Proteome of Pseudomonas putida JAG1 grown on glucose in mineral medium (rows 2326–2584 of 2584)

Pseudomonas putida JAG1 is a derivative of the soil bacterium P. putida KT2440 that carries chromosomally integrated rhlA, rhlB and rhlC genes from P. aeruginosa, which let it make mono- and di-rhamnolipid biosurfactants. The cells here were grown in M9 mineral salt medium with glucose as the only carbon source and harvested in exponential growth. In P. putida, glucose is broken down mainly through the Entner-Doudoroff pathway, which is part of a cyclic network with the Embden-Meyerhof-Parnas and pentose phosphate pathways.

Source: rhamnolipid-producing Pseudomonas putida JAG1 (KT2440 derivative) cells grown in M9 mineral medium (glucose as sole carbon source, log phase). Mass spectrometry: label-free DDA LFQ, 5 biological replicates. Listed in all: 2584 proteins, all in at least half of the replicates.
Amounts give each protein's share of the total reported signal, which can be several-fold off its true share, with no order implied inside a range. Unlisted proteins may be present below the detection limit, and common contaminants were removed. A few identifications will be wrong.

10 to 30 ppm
Gene	Name
aceK	Isocitrate dehydrogenase kinase/phosphatase
alr	Broad specificity amino-acid racemase
ampG	Muropeptide permease AmpG
calB	Aldehyde dehydrogenase
chpB	mRNA interferase
clsA	Cardiolipin synthase A
coaX	Type III pantothenate kinase
cobB	Hydrogenobyrinate a,c-diamide synthase
cobC	threonine-phosphate decarboxylase
cobM	Precorrin-4 C(11)-methyltransferase
cobN	Aerobic cobaltochelatase subunit CobN
cobP	Bifunctional adenosylcobalamin biosynthesis protein
cobQ	Cobyric acid synthase
crp	DNA-binding transcriptional dual regulator
cumA	Multicopper oxidase
cycA	D-alanine, beta-alanine, D-serine, glycine permease
cysQ	3(2),5-bisphosphate nucleotidase CysQ
czcA-I	Cation efflux system protein
dusB	tRNA-dihydrouridine synthase B
fieF	Divalent cation efflux transporter
flgG	Flagellar basal-body rod protein FlgG
flhA	Flagellar biosynthesis protein FlhA
fliI	Flagellum-specific ATP synthase
fliK	Flagellar hook-length control protein FliK
fliP	Flagellar biosynthetic protein FliP
galE	UDP-glucose 4-epimerase
gbcA	Glycine-betaine dioxygenase subunit
glnL	Sensory histidine kinase/phosphatase NtrB
gqr	Glutathionyl-hydroquinone reductase
grxC	Glutaredoxin
hemO	Heme oxygenase
hisQ	Histidine / lysine / arginine / ornithine ABC transporter-permease subunit
ispD	2-C-methyl-D-erythritol 4-phosphate cytidylyltransferase
katA	Catalase
ldcC	Lysine decarboxylase
ldh	Leucine dehydrogenase
lpxK	Tetraacyldisaccharide 4'-kinase
mdtB	Multidrug efflux transport system-membrane subunit
mnaT	L-amino acid N-acyltransferase
mobA	Molybdenum cofactor guanylyltransferase
motB	Flagellar motor rotation protein
mrdB	Peptidoglycan glycosyltransferase MrdB
mrpE	Multicomponent potassium-proton antiporter, subunit E
mtgA	Biosynthetic peptidoglycan transglycosylase
murJ	Probable lipid II flippase MurJ
mutY	Adenine DNA glycosylase
nfxB	HTH-type transcriptional regulator nfxB
nicS	HTH-type transcriptional repressor NicS
nikA	Nickel ABC transporter periplasmic binding protein
pcaI	3-oxoadipate CoA-transferase
pde	3,5-cyclic-nucleotide phosphodiesterase
pilG	Protein PilG
pilI	Protein PilI
plsB	Glycerol-3-phosphate acyltransferase
plsC	1-acyl-sn-glycerol-3-phosphate acyltransferase
plsY	Glycerol-3-phosphate acyltransferase
pncC	Nicotinamide-nucleotide amidohydrolase PncC
potF-II	Putrescine-binding periplasmic protein
potF-IV	Putrescine-binding periplasmic protein
PP_0026	Cobalt/cadmium/zinc exporter
PP_0051	Sigma-54 dependent transcriptional regulator
PP_0142	Intermembrane phospholipid transport system permease protein MlaE
PP_0148	CENP-V/GFA domain-containing protein
PP_0180	Cytochrome c family protein
PP_0254	Thioesterase
PP_0264	histidine kinase
PP_0280	Arginine ABC transporter permease protein ArtM
PP_0309	4-vinyl reductase 4VR domain-containing protein
PP_0332	Acyltransferase
PP_0337	Sensory box protein
PP_0350	Outer membrane ferrichrome-iron receptor
PP_0426	DUF2157 domain-containing protein
PP_0511	Methyltransferase
PP_0613	Amidase family protein
PP_0678	DUF4105 domain-containing protein
PP_0705	DNA-3-methyladenine glycosylase II
PP_0730	ATP-grasp domain-containing protein
PP_0741	DUF1722 domain-containing protein
PP_0866	Transmembrane sensor
PP_1144	Diguanylate phosphodiesterase
PP_1164	Transcriptional regulator, LysR family
PP_1183	Enterobactin synthase component D
PP_1397	Uncharacterized protein
PP_1695	histidine kinase
PP_1712	Uncharacterized protein
PP_1737	ABC transporter
PP_1749	GNAT family acetyltransferase
PP_1797	Membrane fusion protein (MFP) family protein
PP_1798	Outer membrane efflux protein
PP_1819	Methyl-accepting chemotaxis transducer
PP_1834	Uncharacterized protein
PP_1867	Spermidine synthase
PP_1881	Uncharacterized protein
PP_1907	Hydrolase, haloacid dehalogenase-like family
PP_1921	Restriction endonuclease type IV Mrr domain-containing protein
PP_1924	Phosphinothricin N-acetyltransferase
PP_1932	DUF2321 domain-containing protein
PP_1934	Uncharacterized protein
PP_1961	HTH tetR-type domain-containing protein
PP_2005	CN hydrolase domain-containing protein
PP_2023	Glutathione S-transferase family protein
PP_2027	Protein BatD
PP_2083	Lipase
PP_2210	LysR family transcriptional regulator
PP_2232	XRE family transcriptional regulator
PP_2240	ABC efflux transporter, permease/ATP-binding protein
PP_2247	Endoribonuclease
PP_2316	ABC transporter, permease protein
PP_2344	Patatin-like phospholipase family protein
PP_2350	LysR family transcriptional regulator
PP_2436	Transcriptional regulator, LysR family
PP_2481	ABM domain-containing protein
PP_2501	Phage integrase
PP_2542	Transcriptional regulator, GntR family
PP_2573	VOC domain-containing protein
PP_2577	Paraquat-inducible protein B (PqiB like)
PP_2588	Aminotransferase, class III
PP_2730	Lipoprotein
PP_2736	Amine oxidase domain-containing protein
PP_2740	Transcriptional regulator, MerR family
PP_2868	Transcriptional regulator, Cro/CI family
PP_2962	Alcohol dehydrogenase, zinc-containing
PP_3096	Type VI secretion system baseplate subunit TssG
PP_3121	Transcriptional regulator, LysR family
PP_3130	Uncharacterized protein
PP_3131	Ligase
PP_3142	Sugar transferase
PP_3171	Luciferase-like domain-containing protein
PP_3174	Oxidoreductase
PP_3219	Alkansulfonate monooxygenase
PP_3288	Universal stress protein family
PP_3421	histidine kinase
PP_3453	histidine kinase
PP_3526	Transcriptional regulator, AraC family
PP_3534	Transcriptional regulator, LysR family
PP_3544	Transcriptional regulator, GntR family
PP_3554	Acyl-CoA dehydrogenase family protein
PP_3555	Transmembrane sensor
PP_3557	Methyl-accepting chemotaxis transducer
PP_3560	Transcriptional regulator, LysR family
PP_3581	Histidine kinase
PP_3712	N-acetyltransferase domain-containing protein
PP_3757	Chemotaxis protein CheY
PP_3789	Efflux transporter
PP_3800	Periplasmic protein
PP_3802	Cation ABC transporter, ATP-binding protein
PP_3968	histidine kinase
PP_3982	AAA+ ATPase domain-containing protein
PP_3983	Uncharacterized protein
PP_4105	Acyl-coenzyme A thioesterase THEM4
PP_4114	ATP-binding protein
PP_4146	Peptide ABC transporter, periplamic peptide-binding protein
PP_4152	PIN domain-containing protein
PP_4171	TonB-dependent receptor
PP_4173	histidine kinase
PP_4224	histidine kinase
PP_4270	Solute-binding protein family 3/N-terminal domain-containing protein
PP_4432	Xaa-Pro aminopeptidase
PP_4468	Transcriptional regulator, Cro/CI family
PP_4590	YcgL domain-containing protein PP_4590
PP_4652	Membrane protein
PP_4668	Transcriptional regulator, LysR family
PP_4695	histidine kinase
PP_4748	Amino acid ABC transporter, periplasmic amino acid-binding protein
PP_4768	Exonuclease
PP_4855	Osmotically-inducible lipoprotein OsmE
PP_4859	Transcriptional regulator, TetR family
PP_4914	Phytase-like protein
PP_4996	Putative pre-16S rRNA nuclease
PP_5006	Transcriptional regulator, TetR family
PP_5051	Uncharacterized protein
PP_5086	Nuclease (SNase domain protein)
PP_5133	DUF2868 domain-containing protein
PP_5152	SdiA-regulated domain-containing protein
PP_5242	histidine kinase
PP_5300	Transcriptional regulator, LysR family
PP_5337	LysR family transcriptional regulator
PP_5358	DUF3301 domain-containing protein
PP_5382	Exported protein
PP_5451	Phage protein
PP_5483	DUF4145 domain-containing protein
PP_5484	DUF4238 domain-containing protein
priA	Primosomal protein N
pstC	Phosphate transport system permease protein
pvdH	Diaminobutyrate-2-oxoglutarate transaminase
pvdN	cysteine desulfurase
rbsA-I	Ribose ABC transporter-ATP-binding subunit
rbsC	D-ribose ABC transporter-permease subunit
ribB	3,4-dihydroxy-2-butanone 4-phosphate synthase
rlmAA	23S rRNA m1G745 methyltransferase
rluE	Pseudouridine synthase
rmuC	DNA recombination limiting inversions protein
rnz	Ribonuclease Z
sdhE	FAD assembly factor SdhE
ssuE	FMN reductase (NADPH)
tilS	tRNA(Ile)-lysidine synthase
TpbB	Diguanylate cyclase
upxB	Phosphatase
wbpV	UDP-sugar epimerase
xdhB	Xanthine dehydrogenase subunit XdhB
ycaC-II	Hydrolase
ydcT	Predicted polyamine ABC transporter, ATP-binding protein
yegQ	Peptidase
yheT	Hydrolase
yjbB	Na+/Pi-cotransporter
yrpB	Propionate 3-nitronate monooxygenase
ytnA	Uncharacterized amino acid permease YtnA

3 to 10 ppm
Gene	Name
ada	Fused O(6)-alkylguanine DNA alkyltransferase-transcriptional activator
catA-I	catechol 1,2-dioxygenase
cfa	Cyclopropane-fatty-acyl-phospholipid synthase
cobK	Precorrin-6x reductase
cobL	Precorrin-6Y C(5,15)-methyltransferase
gbdR	AraC-family transcriptional regulator
holB	DNA polymerase III subunit delta
pcaT	Alpha-ketoglutarate permease
pchP	Phosphoethanolamine/phosphocholine phosphatase
PP_0269	Glutamate synthase, large subunit
PP_0354	CBS domain protein
PP_0496	Sodium/alanine symporter
PP_0536	Hemerythrin-like domain-containing protein
PP_0708	Betaine-aldehyde dehydrogenase
PP_0779	Methyl-accepting chemotaxis transducer/sensory box protein
PP_0870	Glycine betaine/carnitine/choline ABC transporter, periplasmic binding protein
PP_0910	Cytochrome c domain-containing protein
PP_1150	Membrane protein
PP_1437	Sensor protein
PP_1587	NhaP-type Na+/H+ and K+/H+ antiporters
PP_1875	histidine kinase
PP_1885	Uncharacterized protein
PP_2014	Rhomboid family intramembrane serine protease
PP_2028	VWFA domain-containing protein
PP_2794	Oxidoreductase, short chain dehydrogenase/reductase family
PP_2944	histidine kinase
PP_3169	Hydrolase
PP_3387	DUF4123 domain-containing protein
PP_3518	DUF3300 domain-containing protein
PP_3545	histidine kinase
PP_3559	Glycine betaine ABC transporter (Permease)
PP_3567	Transcriptional regulator, LysR family
PP_3690	ApeA N-terminal domain-containing protein
PP_3753	Transcriptional regulator, AraC family
PP_3960	Transcriptional regulator, TetR family
PP_4222	SyrP protein
PP_5529	Epimerase
PP_5711	AAA domain-containing protein
pyk	Pyruvate kinase
rffE	UDP-N-acetylglucosamine 2-epimerase (non-hydrolyzing)
scpA	Segregation and condensation protein A
scpC	Propionyl-CoA:succinate CoA transferase
tauA	Taurine ABC transporter periplasmic binding subunit

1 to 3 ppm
Symbol	Protein
aruC	Acetylornithine aminotransferase 2
opdN	Outer-membrane porin D
PP_0176	Efflux transporter
PP_1263	Fusaric acid resistance protein
PP_2735	DUF1365 domain-containing protein
PP_2852	Sulfatase domain protein

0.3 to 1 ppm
Gene	Protein name
PP_2732	Cryptochrome/photolyase family protein
PP_2906	histidine kinase
yajR	Major facilitator superfamily (MFS) profile domain-containing protein